== pcmtl Protein-L-isoaspartate O-methyltransferase, Danio rerio ==

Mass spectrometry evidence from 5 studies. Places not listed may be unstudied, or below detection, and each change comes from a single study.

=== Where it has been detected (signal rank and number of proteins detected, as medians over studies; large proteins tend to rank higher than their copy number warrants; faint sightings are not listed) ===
atrium [no. 970 of 5300 (1 study)]
ventricle [no. 1000 of 5000 (1 study)]
eye [no. 1300 of 2700 (1 study)]
sperm [no. 1800 of 4700 (1 study)]
liver [no. 2200 of 5200 (1 study)]
PAC2 cells [no. 4000 of 6400 (1 study)]

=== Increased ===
zebrafish PAC2 embryonic cell line cultured cells; day 28 (late stationary phase) vs day 4 (early exponential phase): 2.6× (n=3)
zebrafish PAC2 embryonic cell line cultured cells; day 18 (early stationary phase) vs day 7 (mid-exponential phase): 1.8× (n=3)